## Lipid species in cultured human melanoma cell lines

Melanoma cell lines from a broad cancer cell line encyclopedia were cultured in serum-supplemented media without any treatment. Cell lipids were extracted in isopropanol and a targeted panel of phospholipids, sphingomyelins, glycerolipids and cholesteryl esters was measured by LC-MS.

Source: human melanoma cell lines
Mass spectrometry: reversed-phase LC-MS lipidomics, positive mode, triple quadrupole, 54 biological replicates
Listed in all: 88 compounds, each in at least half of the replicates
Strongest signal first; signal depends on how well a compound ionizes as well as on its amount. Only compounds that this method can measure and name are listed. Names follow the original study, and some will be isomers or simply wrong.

| rank | molecule |
| --- | --- |
| 1 | PC 34:1 |
| 2 | PC 32:1 |
| 3 | PC 36:2 |
| 4 | PC 34:2 |
| 5 | SM 40:1;O2 |
| 6 | SM 34:1;O2 |
| 7 | PC 36:1 |
| 8 | PC 32:0 |
| 9 | SM with a 24:1 acyl chain |
| 10 | PC 36:3 |
| 11 | PC 36:4 |
| 12 | SM with a 22:1 acyl chain |
| 13 | SM 34:2;O2 |
| 14 | PC 38:5 |
| 15 | PC 38:4 |
| 16 | LPC 16:0 |
| 17 | TG 52:2 |
| 18 | PC 32:2 |
| 19 | LPC 18:0 |
| 20 | PC 38:6 |
| 21 | PC 38:2 |
| 22 | CE 18:1 |
| 23 | LPC 20:3 |
| 24 | TG 50:1 |
| 25 | TG 54:3 |
| 26 | TG 52:3 |
| 27 | SM with a 14:0 acyl chain |
| 28 | LPC 20:4 |
| 29 | TG 50:2 |
| 30 | LPC 18:1 |
| 31 | CE 20:4 |
| 32 | TG 52:1 |
| 33 | TG 54:2 |
| 34 | CE 22:6 |
| 35 | PC 34:3 |
| 36 | CE 18:2 |
| 37 | SM with a 18:1 acyl chain |
| 38 | TG 48:1 |
| 39 | SM with a 18:0 acyl chain |
| 40 | TG 54:4 |
| 41 | DG 34:1 |
| 42 | PC 34:4 |
| 43 | TG 48:2 |
| 44 | TG 50:3 |
| 45 | TG 56:8 |
| 46 | CE 16:1 |
| 47 | LPE 18:0 |
| 48 | TG 56:3 |
| 49 | DG 34:2 |
| 50 | LPE 22:6 |
| 51 | TG 54:6 |
| 52 | TG 54:5 |
| 53 | CE 16:0 |
| 54 | TG 52:4 |
| 55 | SM with a 24:0 acyl chain |
| 56 | TG 48:0 |
| 57 | TG 56:6 |
| 58 | CE 20:5 |
| 59 | DG 36:1 |
| 60 | PC 40:6 |
| 61 | TG 50:0 |
| 62 | TG 46:1 |
| 63 | TG 56:7 |
| 64 | TG 46:0 |
| 65 | TG 56:4 |
| 66 | CE 20:3 |
| 67 | DG 36:2 |
| 68 | TG 56:5 |
| 69 | LPE 18:1 |
| 70 | TG 46:2 |
| 71 | LPC 22:6 |
| 72 | TG 54:1 |
| 73 | TG 56:2 |
| 74 | TG 52:5 |
| 75 | LPC 16:1 |
| 76 | TG 58:6 |
| 77 | CE 18:0 |
| 78 | TG 58:7 |
| 79 | SM with a 18:2 acyl chain |
| 80 | CE 18:3 |
| 81 | LPE 16:0 |
| 82 | TG 54:7 |
| 83 | LPE 20:4 |
| 84 | TG 48:3 |
| 85 | TG 58:8 |
| 86 | CE 14:0 |
| 87 | LPC 14:0 |
| 88 | LPC 18:2 |

Mono- and di-unsaturated phosphatidylcholines (PC 34:1, PC 32:1, PC 36:2, PC 34:2) top the list, consistent with phosphatidylcholine being the dominant phospholipid of mammalian membranes. Sphingomyelins with very long chains, such as the 24:1 species, are also prominent. Neutral storage lipids like triglycerides and cholesteryl esters sit further down.